== Ccdc65 (Dynein regulatory complex subunit 2), Mus musculus ==

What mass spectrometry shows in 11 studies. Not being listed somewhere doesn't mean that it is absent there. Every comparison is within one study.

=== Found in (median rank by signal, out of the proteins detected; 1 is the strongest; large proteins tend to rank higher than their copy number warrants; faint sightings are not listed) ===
* round spermatids — no. 1200 of 6100 (2 studies)
* sperm — no. 1800 of 4600 (2 studies, 1600 to 2000)
* testis — no. 2200 of 5200 (5 studies, 1200 to 3300)
* spermatocytes — no. 3200 of 7000 (1 study)

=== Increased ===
* early diplotene vs late pachytene spermatocytes, in sorted male germ cells from mouse testis: 1.6× (n=3)
* proximal tubule megalin deletion vs Cre-negative control, before cardiac arrest and CPR, in 24 h urine collections from adult LRP2(fl/fl);apoE-Cre mice: 4.8× (n=2)

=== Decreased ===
* zygotene vs leptotene spermatocytes, in sorted male germ cells from mouse testis: 50× (n=3)
* NHWD870 (4 mg/kg, 3 weeks) vs untreated, in testis of six-week-old male C57 mice: 1.7× (n=3)